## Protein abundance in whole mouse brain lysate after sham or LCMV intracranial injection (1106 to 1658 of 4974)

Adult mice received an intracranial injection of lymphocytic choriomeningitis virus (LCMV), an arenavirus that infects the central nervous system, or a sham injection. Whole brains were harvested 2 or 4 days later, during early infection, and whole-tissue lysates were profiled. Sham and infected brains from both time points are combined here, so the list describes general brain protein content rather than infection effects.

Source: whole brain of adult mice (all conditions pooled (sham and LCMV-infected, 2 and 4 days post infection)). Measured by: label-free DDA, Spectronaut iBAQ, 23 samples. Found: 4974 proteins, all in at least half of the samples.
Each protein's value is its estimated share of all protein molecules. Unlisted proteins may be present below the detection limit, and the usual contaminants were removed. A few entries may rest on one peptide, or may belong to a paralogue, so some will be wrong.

Ank3: 87 ppm; Vma21: 87 ppm; Gnpda1: 87 ppm; Pdcd5: 87 ppm; Vps33a: 87 ppm; Rab4a: 87 ppm; Nap1l5: 86 ppm; Erh: 86 ppm; Ppp5c: 86 ppm; Mpst: 86 ppm; Clpp: 86 ppm; Mthfd1: 85 ppm; Git1: 85 ppm.
Diras1: 85 ppm; Cygb: 85 ppm; Tmem163: 85 ppm; Psmc4: 85 ppm; Strn3: 85 ppm; Prkcsh: 85 ppm; Ensa: 85 ppm; Sugt1: 85 ppm; Pld3: 85 ppm; Armc1: 84 ppm; Prpf19: 84 ppm; Myadm: 84 ppm; Sec14l2: 84 ppm.
Ruvbl2: 84 ppm; Snrpa1: 84 ppm; Gk: 84 ppm; Mtfr1l: 83 ppm; Pspc1: 83 ppm; Tpp2: 83 ppm; Pa2g4: 83 ppm; Prep: 83 ppm; Enoph1: 83 ppm; Cox7a2: 83 ppm; Serbp1: 83 ppm; Mlf2: 82 ppm; Caskin1: 82 ppm.
Slc38a3: 82 ppm; mt-Nd3: 82 ppm; Hyou1: 82 ppm; Echdc1: 81 ppm; Padi2: 81 ppm; Appl1: 81 ppm; Akr1b10: 81 ppm; Cops5: 81 ppm; Tfg: 81 ppm; Anxa2: 81 ppm; Mras: 81 ppm; Apex1: 81 ppm; Iqsec1: 81 ppm.
Atp8a1: 80 ppm; Prkaca: 80 ppm; Tsr2: 80 ppm; Slc25a27: 80 ppm; Por: 80 ppm; Serpinb6: 80 ppm; Afg3l2: 80 ppm; Stub1: 79 ppm; Syt12: 79 ppm; Trappc5: 79 ppm; Ddx6: 79 ppm; Crip2: 79 ppm; Mcu: 79 ppm.
Eef1d: 79 ppm; Arl1: 79 ppm; RTRAF: 78 ppm; Slc8a1: 78 ppm; Nckipsd: 78 ppm; Ppp1r9b: 78 ppm; Prmt1: 78 ppm; Ddost: 78 ppm; Ptpn11: 78 ppm; Eif2s1: 77 ppm; Scrg1: 77 ppm; Rab27a: 77 ppm; Agpat3: 77 ppm.
Actr3b: 77 ppm; Lin7c: 77 ppm; Rhot1: 77 ppm; Scn2b: 77 ppm; Fyn: 77 ppm; Prrt2: 76 ppm; Vps26a: 76 ppm; Dctn3: 76 ppm; Me3: 76 ppm; Bsn: 76 ppm; Inpp4a: 76 ppm; Vta1: 75 ppm; Ssb: 75 ppm.
Smap2: 75 ppm; Ube2k: 75 ppm; Fah: 75 ppm; Uros: 75 ppm; Slc25a25: 75 ppm; Cul3: 75 ppm; Tomm34: 75 ppm; Nif3l1: 74 ppm; Ppt1: 74 ppm; Psmd5: 74 ppm; Psmd9: 74 ppm; Timm50: 74 ppm; Gsr: 74 ppm.
Cryz: 74 ppm; Wasf1: 74 ppm; Eif2s3x: 73 ppm; Hpx: 73 ppm; Msn: 73 ppm; Tmem160: 73 ppm; Ubxn6: 73 ppm; Sec13: 73 ppm; Eif4e: 73 ppm; Gclm: 73 ppm; Snx27: 73 ppm; Ssbp1: 73 ppm; Eif4b: 73 ppm.
Ube2v2: 73 ppm; Cntn2: 73 ppm; Ufc1: 73 ppm; Sdr39u1: 72 ppm; Gyg1: 72 ppm; Aco1: 72 ppm; Scai: 72 ppm; Hspa2: 72 ppm; Acot9: 72 ppm; Kcnc1: 72 ppm; Psmc1: 72 ppm; C2cd2l: 72 ppm; Mccc2: 71 ppm.
Inpp1: 71 ppm; Mat2b: 71 ppm; Anp32b: 71 ppm; Gnl1: 71 ppm; Ehd1: 71 ppm; Snx1: 71 ppm; Gdpd1: 71 ppm; Ca4: 71 ppm; Parva: 71 ppm; Vars1: 71 ppm; Dhx15: 71 ppm; Coq9: 71 ppm; Psph: 70 ppm.
Lrpprc: 70 ppm; Wdr37: 70 ppm; Ap3s1: 70 ppm; Hnrnpdl: 70 ppm; Ptgr2: 70 ppm; Suclg2: 70 ppm; Ppm1e: 70 ppm; Eps15l1: 70 ppm; Blvrb: 69 ppm; Fgf12: 69 ppm; Pip4k2b: 69 ppm; Prph: 69 ppm; Ppp1r2: 69 ppm.
Lcmt1: 69 ppm; Mapt: 69 ppm; G3bp2: 69 ppm; Cntnap2: 69 ppm; Itm2b: 68 ppm; Mpp3: 68 ppm; Adprh: 68 ppm; Vbp1: 68 ppm; Ube2o: 68 ppm; Qki: 68 ppm; Rap1gap: 68 ppm; Cse1l: 68 ppm; Lsm6: 68 ppm.
Psmd14: 68 ppm; Mfn2: 68 ppm; Xpo1: 68 ppm; Tmem256: 68 ppm; Fgf1: 68 ppm; Acsf2: 67 ppm; Cmpk2: 67 ppm; Hsd17b11: 67 ppm; Hsd17b4: 67 ppm; Dync1li2: 67 ppm; Farsb: 67 ppm; Hint3: 67 ppm; Rit2: 67 ppm.
Nova1: 67 ppm; Rab4b: 67 ppm; Rnpep: 67 ppm; Ppif: 66 ppm; Nadk2: 66 ppm; Hdhd3: 66 ppm; Calu: 66 ppm; Ptbp2: 66 ppm; Apmap: 66 ppm; Snd1: 66 ppm; Ank1: 65 ppm; Mtfp1: 65 ppm; Emb: 65 ppm.
Asah1: 65 ppm; Abhd16a: 65 ppm; Bri3bp: 65 ppm; Chmp2a: 65 ppm; Rcn2: 65 ppm; Nup85: 65 ppm; Pafah1b3: 65 ppm; Ndufaf2: 65 ppm; Scp2: 64 ppm; Rnmt: 64 ppm; Hsd17b8: 64 ppm; Hcn2: 64 ppm; Mtx2: 64 ppm.
Serpina3k: 64 ppm; Aldh4a1: 63 ppm; Lypla1: 63 ppm; Dmac2l: 63 ppm; Tomm40: 63 ppm; Psmd12: 63 ppm; Alad: 63 ppm; Snta1: 63 ppm; Gpr37l1: 63 ppm; Ociad2: 63 ppm; Pycr3: 63 ppm; Arcn1: 63 ppm; Aimp1: 62 ppm.
Ctnna1: 62 ppm; Psmd1: 62 ppm; Atp5pf: 62 ppm; Ap3d1: 62 ppm; Opa3: 62 ppm; Them6: 62 ppm; Hexb: 62 ppm; Tubb2b: 62 ppm; Pacsin2: 62 ppm; Bola1: 62 ppm; Rab8b: 62 ppm; Dnaja1: 61 ppm; Cbr3: 61 ppm.
Sec61b: 61 ppm; Acadsb: 61 ppm; Abr: 61 ppm; Eif1ax: 61 ppm; Adsl: 61 ppm; Ablim2: 61 ppm; Ampd2: 61 ppm; Fsd1: 61 ppm; Myh9: 61 ppm; Atad1: 61 ppm; Rars1: 61 ppm; Rpl22l1: 61 ppm; Ddc: 61 ppm.
Pmm1: 61 ppm; Mt3: 61 ppm; Snrpf: 60 ppm; Hspb1: 60 ppm; Synpo: 60 ppm; Pitpnc1: 60 ppm; Epm2aip1: 60 ppm; Dlg3: 60 ppm; Trim28: 60 ppm; Vcl: 60 ppm; Gas7: 60 ppm; Rbm14: 60 ppm; Stoml2: 59 ppm.
Ggt7: 59 ppm; Ap3m2: 59 ppm; Gm20498: 59 ppm; Gamt: 59 ppm; Dcps: 59 ppm; Ppfia3: 59 ppm; Tuba8: 59 ppm; Ptn: 59 ppm; Mtx3: 59 ppm; Denr: 59 ppm; Rab22a: 59 ppm; Snrpa: 58 ppm; Atg3: 58 ppm.
Setd7: 58 ppm; Hnrnpr: 58 ppm; Fbxl16: 58 ppm; Pycr2: 58 ppm; Cnpy2: 58 ppm; Atxn10: 57 ppm; Ptges2: 57 ppm; Pdk3: 57 ppm; Mpi: 57 ppm; Mpp1: 57 ppm; Mecr: 57 ppm; Cisd2: 57 ppm; Arrb1: 57 ppm.
Acot1: 57 ppm; Trappc1: 57 ppm; Cpne1: 56 ppm; Erp44: 56 ppm; Tomm22: 56 ppm; Cat: 56 ppm; mt-Nd2: 56 ppm; Mtap: 56 ppm; Pepd: 56 ppm; Hdac11: 56 ppm; Bcap31: 56 ppm; Syt7: 56 ppm; Gstk1: 56 ppm.
Tbc1d24: 56 ppm; Lamtor3: 56 ppm; Slc4a10: 56 ppm; Acadvl: 56 ppm; Eif3f: 56 ppm; Sord: 56 ppm; Gmppb: 56 ppm; Uba5: 56 ppm; Txndc12: 56 ppm; Ethe1: 56 ppm; Actr10: 56 ppm; Fkbp8: 55 ppm; Rpl37a: 55 ppm.
Pdk2: 55 ppm; Eif3b: 55 ppm; Agl: 55 ppm; Kars1: 55 ppm; Ctnnd2: 55 ppm; Tiprl: 55 ppm; Snrnp70: 55 ppm; Ubl4a: 55 ppm; Bola2: 55 ppm; Lrrc47: 55 ppm; Slc30a3: 55 ppm; Stk39: 55 ppm; Bles03: 55 ppm.
Cbr4: 55 ppm; Prkce: 55 ppm; Fn3k: 54 ppm; Prpsap1: 54 ppm; Guk1: 54 ppm; Cops3: 54 ppm; Myh11: 54 ppm; Eif3l: 54 ppm; Cacna2d2: 54 ppm; Mdp1: 54 ppm; Bckdha: 54 ppm; Ogt: 54 ppm; Mtcl3: 54 ppm.
Gucy1b1: 54 ppm; Eif5: 54 ppm; Eif3i: 54 ppm; Stxbp6: 54 ppm; Hnrnpll: 53 ppm; Ubxn1: 53 ppm; Trappc3: 53 ppm; Kif5b: 53 ppm; Timm44: 53 ppm; Ide: 53 ppm; Cask: 53 ppm; Csde1: 53 ppm; Myo18a: 53 ppm.
Acot11: 53 ppm; Eif3e: 53 ppm; Mlec: 53 ppm; Tnpo3: 53 ppm; Eml2: 53 ppm; Dnajb6: 52 ppm; Tagln: 52 ppm; Ptpra: 52 ppm; Lsm3: 52 ppm; Pcp4l1: 52 ppm; Eftud2: 52 ppm; Rab24: 52 ppm; Sptb: 52 ppm.
Tars1: 52 ppm; Sv2c: 52 ppm; Khdrbs1: 52 ppm; Ttc7b: 52 ppm; Hsdl2: 52 ppm; Sh3gl1: 51 ppm; Scn1b: 51 ppm; Cyria: 51 ppm; Uso1: 51 ppm; Gria3: 51 ppm; Rraga: 51 ppm; Nit2: 51 ppm; Psmd7: 51 ppm.
Fnta: 51 ppm; Tsfm: 51 ppm; Slc24a2: 51 ppm; Tpd52: 51 ppm; Rab8a: 51 ppm; Hsdl1: 51 ppm; Ppp4c: 51 ppm; Txnrd1: 51 ppm; Me2: 50 ppm; Lrpap1: 50 ppm; Nptx1: 50 ppm; Cyp46a1: 50 ppm; Osbpl1a: 50 ppm.
Ipo7: 50 ppm; Clvs1: 50 ppm; Hmgcs1: 50 ppm; Snx2: 50 ppm; Fgb: 50 ppm; Slc44a2: 50 ppm; Slc25a51: 50 ppm; Dguok: 50 ppm; Lnpk: 50 ppm; Cdc42ep4: 50 ppm; Gspt1: 50 ppm; Picalm: 50 ppm; Tmx4: 50 ppm.
Cntfr: 50 ppm; Eif3j1: 49 ppm; Nmt1: 49 ppm; Eif3c: 49 ppm; Drg2: 49 ppm; Sypl1: 49 ppm; Dpp7: 49 ppm; Aldh1b1: 49 ppm; Eif3a: 49 ppm; Slc25a20: 49 ppm; Csnk2a2: 49 ppm; Surf4: 49 ppm; Hycc2: 49 ppm.
Rabggta: 49 ppm; Fam98b: 49 ppm; Ppp2r5c: 49 ppm; Scrn3: 49 ppm; Prune1: 49 ppm; Armc10: 49 ppm; Ube2h: 49 ppm; Sgtb: 48 ppm; Rac3: 48 ppm; Tmed9: 48 ppm; Snx5: 48 ppm; Dctn5: 48 ppm; Dhrs4: 48 ppm.
Gclc: 48 ppm; Map7d1: 48 ppm; Isoc1: 48 ppm; Rab12: 48 ppm; Slc27a4: 48 ppm; Cspg5: 48 ppm; Clybl: 48 ppm; Dnajc11: 48 ppm; Aip: 48 ppm; Fkbp1b: 48 ppm; Rab39b: 48 ppm; Pdcd10: 48 ppm; Bcs1l: 48 ppm.
Tmx3: 48 ppm; Grpel1: 47 ppm; Kcnab3: 47 ppm; Kcna2: 47 ppm; Ablim1: 47 ppm; Mlst8: 47 ppm; Nans: 47 ppm; Ephx1: 47 ppm; Faf2: 47 ppm; Map6d1: 47 ppm; Sparcl1: 47 ppm; Phactr1: 47 ppm; Stk24: 47 ppm.
Sh3gl3: 47 ppm; Lamtor2: 47 ppm; Mrrf: 47 ppm; Gaa: 47 ppm; Ipo5: 47 ppm; Gnpda2: 47 ppm; Cacng2: 47 ppm; Snx6: 47 ppm; Prpsap2: 47 ppm; Uncharacterized protein C1orf198 homolog (Q8C3W1): 47 ppm; Necab2: 46 ppm; Dctn4: 46 ppm; Pi4ka: 46 ppm.
Chmp3: 46 ppm; Hmgcl: 46 ppm; Tusc2: 46 ppm; Pgk2: 46 ppm; Btf3l4: 46 ppm; Psmd4: 46 ppm; Pcbd1: 46 ppm; Nrxn1: 46 ppm; Camk1d: 46 ppm; Trappc4: 46 ppm; Asns: 46 ppm; Stx6: 46 ppm; Gria1: 46 ppm.
Ist1: 46 ppm; Msra: 46 ppm; Gpr158: 46 ppm; Icam5: 46 ppm; Rbp1: 46 ppm; Dnajb1: 46 ppm; Ggct: 45 ppm; Pitpnm1: 45 ppm; Emc3: 45 ppm; Mthfd1l: 45 ppm; Ca14: 45 ppm; Nt5m: 45 ppm; Chmp6: 45 ppm.
M6pr: 45 ppm; Bpgm: 45 ppm; Tsg101: 45 ppm; Grk2: 45 ppm; Eif6: 45 ppm; Gabrb1: 45 ppm; Itm2c: 44 ppm; Epn2: 44 ppm; Api5: 44 ppm; Uba3: 44 ppm; Npc2: 44 ppm; Gprin1: 44 ppm; Ptgr3: 44 ppm.
Nit1: 44 ppm; Apod: 44 ppm; Rbbp7: 44 ppm; Rab11fip5: 44 ppm; Camk1: 44 ppm; Micu3: 44 ppm; Cnn3: 44 ppm; Adprs: 44 ppm; Rab3b: 44 ppm; Pptc7: 44 ppm; Nudt21: 44 ppm; Copb1: 44 ppm; Gss: 44 ppm.
Efr3b: 44 ppm; Snx4: 43 ppm; Grid2: 43 ppm; Dbt: 43 ppm; U2af1: 43 ppm; Pak2: 43 ppm; Nfs1: 43 ppm; Ap3m1: 43 ppm; Iscu: 43 ppm; Dnaja3: 43 ppm; Scamp4: 43 ppm; Nampt: 43 ppm; Lamp1: 43 ppm.
Sae1: 43 ppm; Trappc2l: 43 ppm; Eif4a3: 43 ppm; Spcs2: 43 ppm; Rbm8a: 43 ppm; Ak2: 43 ppm; Golga7: 43 ppm; Chmp5: 43 ppm; Arpin: 43 ppm; Ppm1f: 43 ppm; Trap1: 43 ppm; Vps45: 43 ppm; Lamp5: 42 ppm.
Ezr: 42 ppm; Selenot: 42 ppm; Rgs7bp: 42 ppm; Tmod1: 42 ppm; Cul5: 42 ppm; Anp32e: 42 ppm; Acsl3: 42 ppm.